Oryza sativa OSJNBb0081K01.9 – 60S ribosomal protein L13a-2, putative, expressed [A3AMU0]

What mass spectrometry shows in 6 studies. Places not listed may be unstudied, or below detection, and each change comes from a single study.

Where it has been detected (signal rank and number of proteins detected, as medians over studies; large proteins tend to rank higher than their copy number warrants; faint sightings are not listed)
• cultured cells  no. 89 of 1900 (1 study)
• seed  no. 160 of 6000 (1 study)
• seedling  no. 260 of 4200 (1 study)
• leaf  no. 700 of 7500 (3 studies, 560 to 980)

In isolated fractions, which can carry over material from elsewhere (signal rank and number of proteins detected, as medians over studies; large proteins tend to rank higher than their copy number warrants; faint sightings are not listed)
• etiolated seedling, plasma membrane  no. 270 of 1500 (1 study)
• leaf sheath, plasma membrane  no. 490 of 1900 (1 study)
• leaf, plasma membrane  no. 600 of 2000 (1 study)

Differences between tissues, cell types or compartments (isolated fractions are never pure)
• Oryza sativa; seed vs leaf: 10× higher (n=3)